Fasciculation and elongation protein zeta-2 (FEZ2) in Homo sapiens [Q9UHY8]

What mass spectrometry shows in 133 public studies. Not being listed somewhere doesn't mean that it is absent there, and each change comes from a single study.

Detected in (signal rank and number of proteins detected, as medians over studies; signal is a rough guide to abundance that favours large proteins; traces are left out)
- skeletal muscle fibers | rank 1100 of 2800 (2 studies, 620 to 1500)
- lung microvascular endothelial cells | rank 2000 of 4600 (1 study)
- HFFF-TERT fibroblasts (Homo sapiens with human cytomegalovirus) | rank 2200 of 5800 (1 study)
- blood platelets | rank 2100 of 4100 (1 study)
- mesenchymal stem cells | rank 3200 of 7500 (1 study)
- skin fibroblasts | rank 2900 of 6400 (2 studies, 2200 to 3600)
- dental pulp stem cells | rank 2500 of 4400 (1 study)
- cholangiocytes | rank 3400 of 7500 (1 study)
- dermal fibroblasts | rank 3000 of 5900 (3 studies, 3000 to 5000)
- colon organoids | rank 3500 of 7500 (1 study)
- A549 cells | rank 3700 of 7900 (5 studies, 2200 to 5600)
- umbilical vein endothelial cells | rank 3300 of 6500 (1 study)
- iPSC-derived astrocytes (Homo sapiens with JC polyomavirus) | rank 3800 of 7600 (1 study)
- U937 cells | rank 2900 of 4400 (1 study)
- Ramos cells | rank 3700 of 6800 (1 study)
- VL-17A cells | rank 3600 of 6100 (1 study)
- endothelial colony forming cells | rank 4300 of 8300 (1 study)
- kidney | rank 3800 of 6400 (1 study)
- MFM223 and MDA-MB-231 cells | rank 3900 of 6900 (1 study)
- iPSC-derived macrophages | rank 3500 of 5300 (1 study)
- HEK293T cells | rank 4300 of 7800 (8 studies, middle half 3400 to 4800)
- HEK293 cells | rank 4600 of 8900 (5 studies, 1400 to 6200)
- jejunal enterocytes | rank 3900 of 6200 (1 study)
- differentiated neural progenitor cells | rank 3800 of 5900 (1 study)
- synovial fibroblasts | rank 3900 of 6000 (1 study)
- Huh7 cells | rank 4800 of 9000 (4 studies, 2900 to 5400)
- MDA-MB-231 cells | rank 4500 of 7800 (2 studies, 3600 to 5400)
- MIA PaCa-2 cells | rank 4100 of 6500 (4 studies, 3600 to 5900)
- lentoid bodies | rank 4800 of 8700 (1 study)
- bone marrow mesenchymal stromal cells | rank 4100 of 5800 (1 study)
- jejunal mucosa | rank 4300 of 6400 (1 study)
- LM2 cells | rank 4500 of 7100 (1 study)
- MCF7 cells | rank 4700 of 7700 (2 studies, 3700 to 5700)
- PANC-1 cells | rank 5000 of 8500 (2 studies, 4800 to 5200)
- MCF10A cells | rank 4900 of 8300 (2 studies, 4700 to 5100)
- K562 cells | rank 4700 of 7500 (4 studies, 2800 to 5300)
- cervical squamous cell carcinoma cells | rank 4300 of 6300 (1 study)
- EA.hy926 cells | rank 4900 of 7900 (2 studies, 4500 to 5300)
- NCI-H929 cells | rank 5100 of 8500 (1 study)
- transplanted colon organoids | rank 4500 of 6700 (1 study)
- BJ-5ta cells | rank 4400 of 6400 (1 study)
- SK-MEL-28 cells | rank 5800 of 11000 (1 study)
- HepG2 cells | rank 5100 of 8200 (6 studies, 3900 to 5600)
- embryoid bodies | rank 5300 of 8900 (1 study)
- organotypic epidermis | rank 4600 of 6700 (1 study)
- U2OS cells | rank 4900 of 7600 (3 studies, 3900 to 5700)
- HMC3 cells | rank 5100 of 8200 (1 study)
- mesangial cells | rank 4700 of 6800 (1 study)
- colon goblet cells | rank 4700 of 6800 (1 study)
- induced pluripotent stem cells | rank 5100 of 7900 (3 studies, 5100 to 6300)
- glioma stem cells | rank 5400 of 8500 (2 studies, 3800 to 7000)
- cancer cell lines | rank 5000 of 7300 (1 study)
- renal proximal tubular epithelial cells (Homo sapiens with BK polyomavirus) | rank 5100 of 7500 (1 study)
- NCI-H2030 cells | rank 5200 of 7900 (1 study)
- Flp-In 293 cells | rank 5200 of 7700 (1 study)
- MDA-MB-468 cells | rank 6200 of 11000 (1 study)
- urothelial cells | rank 5100 of 7500 (1 study)
- 1BR3-hTERT cells | rank 5100 of 7400 (1 study)
- foreskin fibroblasts | rank 5700 of 9000 (1 study)
- urothelial cells (Homo sapiens with BK polyomavirus) | rank 5200 of 7500 (1 study)
- PC-3 cells | rank 5500 of 8300 (2 studies, 4800 to 6300)
- SH-SY5Y cells | rank 5900 of 9400 (3 studies, 5000 to 6000)
- Mast97 cells | rank 5800 of 8700 (1 study)
- mammary xenograft tumor (Homo sapiens with Mus musculus) | rank 5700 of 8300 (1 study)
- trophectoderm-like cells | rank 5900 of 8600 (1 study)
- embryonic stem cells | rank 6000 of 8900 (1 study)
- 1321N1 cells | rank 6700 of 11000 (1 study)
- MAST109 cells | rank 6000 of 8700 (1 study)
- colorectal tumor | rank 6400 of 10000 (1 study)
- iPSC-derived cardiomyocytes | rank 6800 of 11000 (1 study)
- lymphoma cell lines | rank 6300 of 9100 (1 study)
- LS180 cells | rank 7000 of 11000 (1 study)

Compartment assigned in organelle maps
- cytosol | NCI-H2009 cells, HEK293 cells, SGBS adipocytes

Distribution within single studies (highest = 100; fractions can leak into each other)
- skin cancer cell lines 100, pleura cancer cell lines 97, soft tissue cancer cell lines 86, prostate cancer cell lines 83, down to haematopoietic and lymphoid cancer cell lines 46
- Kasumi-10 cells 100, MN-60 cells 99, NALM-16 cells 91, PEER cells 86, down to KARPAS-45 cells 27
- HEK293T cells 100, SK-N-AS cells 48, CAL-33 cells 36, Jurkat cells 32

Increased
- TGS1 knockdown vs control shRNA, in human acute myeloid leukaemia cells: 1.7x (n=3)
- embryoid body differentiation vs undifferentiated stem cells, in embryoid bodies differentiated from human HS980 embryonic stem cells vs human HS980 embryonic stem cells: 1.5x (n=3)
- doxycycline-induced EWSR1-FLI1 knockdown vs untreated, in human EW-7 Ewing sarcoma cells with doxycycline-inducible EWSR1-FLI1 shRNA: 3.8x (n=3)
- AOX expression in COX6B1 knockout vs COX6B1 knockout, in human HEK293 cells: 1.7x (n=3)
- MG132 (from 2 h after infection) vs no MG132, in vaccinia virus infection at 12 h, in human HFFF-TERT fibroblasts: 1.6x (n=3)
- TGF-β1 (10 days) vs untreated, in human MCF10A cells: 1.3x (n=2)
- doxycycline-induced EWSR1-FLI1 knockdown vs untreated, in human MHH-ES-1 Ewing sarcoma cells with doxycycline-inducible EWSR1-FLI1 shRNA: 5.5x (n=3)
- PC3 prostate cancer cells vs benign RWPE-1 cells, both in MEM, in human PC3 prostate cancer cells vs human RWPE-1 benign prostate epithelial cells: 2.5x (n=3)
- day 8 vs day 0 of neuronal induction, 2D culture, in human ReNcell neural stem cells differentiated into neurons: 1.7x (n=2)
- day 18 vs day 0 of neuronal induction, 2D culture, in human ReNcell neural stem cells differentiated into neurons: 1.6x (n=2)
- FT671 vs DMSO, undifferentiated, in human SH-SY5Y neuroblastoma cells: 1.7x (n=3)

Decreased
- A. baumannii outer membrane vesicles (100 μg/ml, 3 h) vs PBS, in human A549 lung epithelial cells: 1.5x (n=5)
- WEHI-092 (10 µM, 6 h) vs DMSO, in human DLD-1 colorectal cancer cells: 1.7x (n=5)
- WEHI-092 (6 h) vs DMSO, in human DLD-1 colorectal adenocarcinoma cells: 1.7x (n=5)
- embryoid bodies vs iPSCs, in embryoid bodies differentiated from human hi12 iPSCs vs human hi12 induced pluripotent stem cells: 1.4x (n=3)
- HSV-1 infection 36 h vs 0 h, in human gingival fibroblasts cultured in vitro: 1.6x (n=3)
- HSV-1 infection 48 h vs 0 h, in human gingival fibroblasts cultured in vitro: 1.7x (n=3)
- HSV-1 infection 72 h vs 0 h, in human gingival fibroblasts cultured in vitro: 1.9x (n=3)
- gefitinib-resistant HCC827/GR vs parental HCC827, in human HCC827 lung adenocarcinoma cells: 1.9x (n=3)
- CB039 (24 h) vs DMSO, in human HCT-116 colon cancer cells: 1.9x (n=4)
- COX6B1 knockout vs wild type, in human HEK293 cells: 1.6x (n=3)
- hypoxia (1% O2, 1 week) vs normoxia (21% O2), in human HEK293 wild-type cells: 3.4x (n=3)
- chronic heat stress 39 °C for 1 day vs 37 °C, Hsp90α knockout, in human HEK293T cells: 1.6x (n=3)
- DMAC1 knockout vs wild type, in human HEK293T cells: quantified only in wild type (n=3)
- narciclasine (24 h) vs DMSO, in human HMC3 microglial cells: 2.5x (n=3)
- RSL3 vs vehicle (DMSO), in human HT-1080 fibrosarcoma cells: 1.4x (n=3)
- DMAG-17 (3 days) vs untreated, in proliferative early-passage human IMR90 lung fibroblasts: 1.6x (n=3)
- day 12 vs day 0 of neuronal differentiation, in H9 human embryonic stem cells differentiating into induced neurons by NGN2 induction: 1.4x (n=2)
- day 7 of neuronal induction vs undifferentiated iPSCs, in human iPSC-derived cells carrying doxycycline-inducible NGN2, cultured feeder-free: 2.6x (n=3)
- day 4 of differentiation vs day 0 iPSCs, in human Ff-I01 iPSCs differentiated into hepatocyte-like cells in 2D culture: 1.8x (n=2)
- day 7 of differentiation vs day 0 iPSCs, in human Ff-I01 iPSCs differentiated into hepatocyte-like cells in 2D culture: 2.1x (n=3)
- day 9 of differentiation vs day 0 iPSCs, in human Ff-I01 iPSCs differentiated into hepatocyte-like cells in 2D culture: 1.8x (n=3)
- imatinib-resistant ImR vs parental K562, both drug-free, in human K562 chronic myeloid leukemia cells and their imatinib-resistant derivative ImR: 1.8x (n=4)
- differentiation day 2 (48 h) vs proliferating myoblasts (day -1), in immortalized human KM155C25 skeletal muscle satellite cells: 1.3x (n=3)
- tamoxifen-resistant (TAMR) vs parental, both serum-starved and unstimulated, in human MCF7 breast cancer cells: 2.7x (n=3)
- tamoxifen-resistant (TAMR) cells with 4-hydroxytamoxifen vs parental cells in normal medium, in human MCF7 breast cancer cells: 1.9x (n=3)
- day 10 vs day 1 of differentiation, with IGF1, in primary human myotubes differentiated in culture from skeletal muscle myoblasts in serum-free medium: 2.3x (n=4)
- differentiated vs undifferentiated, wild type, in human SH-SY5Y neuroblastoma cells: 1.6x (n=3)
- MVA infection (12 h) vs mock-infected (12 h), in PMA-differentiated human THP-1 macrophages: 1.7x (n=2)
- MVA infection with cytosine arabinoside (12 h) vs mock-infected (12 h), in PMA-differentiated human THP-1 macrophages: 1.6x (n=2)
- heat-inactivated MVA (12 h) vs mock-infected (12 h), in PMA-differentiated human THP-1 macrophages: 1.3x (n=2)

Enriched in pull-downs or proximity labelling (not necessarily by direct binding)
- HA-SARS-CoV ORF9b pull-down vs control pull-down, in anti-HA pull-downs from human A549 cells expressing HA-tagged viral proteins: 4x (n=4)
- TwinStrep-AMPK alpha1 pull-down vs vector control pull-down, in Strep affinity pull-downs from human HEK293T cells: 7.4x (n=3)
- FLAG-USP19 pull-down vs FLAG-MXRA8 pull-down, in anti-FLAG pull-downs from human HEK293T cells: 3x (n=4)
- HA-FBXO31(ΔF-box, D334N) pull-down vs no-bait control, untreated cells, in anti-HA pull-downs from FBXO31-knockout human HEK293T cells expressing HA-FBXO31(ΔF-box, D334N) vs FBXO31-knockout human HEK293T cells without HA-tagged bait, anti-HA pull-downs: quantified only in D334N IP (n=3)

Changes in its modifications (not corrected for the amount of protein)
- S195 phosphorylation (Q9UHY8): 30 min anti-IgM stimulation vs unstimulated, both with DMSO solvent, in human BL-2 Burkitt lymphoma cells: 1.4x lower (n=2)
- S195 phosphorylation (Q9UHY8): 10% serum (10 min) vs untreated, in human cardiac myocytes (HCM) in culture: 1.5x lower (n=4)
- S204 phosphorylation (Q9UHY8): brigatinib (2.5 µM, 24 h) vs untreated, in human OVCAR-8 ovarian cancer cells: 1.7x lower (n=3)
- S205 phosphorylation (Q9UHY8): DYRK1B-SFB overexpression (doxycycline, 36 h) vs DYRK1B control line, in human RPE1 epithelial cells: 1.6x lower (n=2)
- S205 phosphorylation (Q9UHY8): DYRK1A(WT)-SFB overexpression vs parental, in human RPE-1 retinal pigment epithelial cells: 1.5x higher (n=4)
- S208 phosphorylation (Q9UHY8): MRTX1257 (72 h) vs DMSO, in human NCI-H358 lung cancer cells: 1.6x lower (n=4)
- S208 phosphorylation (Q9UHY8): DYRK1A(WT)-SFB overexpression vs parental, in human RPE-1 retinal pigment epithelial cells: 1.7x higher (n=4)
- S65 phosphorylation (Q9UHY8): 30 min anti-IgM stimulation vs unstimulated, both with DMSO solvent, in human BL-2 Burkitt lymphoma cells: 1.6x higher (n=2)
- S65 phosphorylation (Q9UHY8): Prostetin (250 nM, 1 h) vs DMSO, both stimulated with bFGF, in human D425 medulloblastoma cells: 1.6x lower (n=3)
- T206 phosphorylation (Q9UHY8): 4 days vs 0 min of differentiation, in human pluripotent stem cells differentiating into cerebral organoids: 1.7x higher (n=4)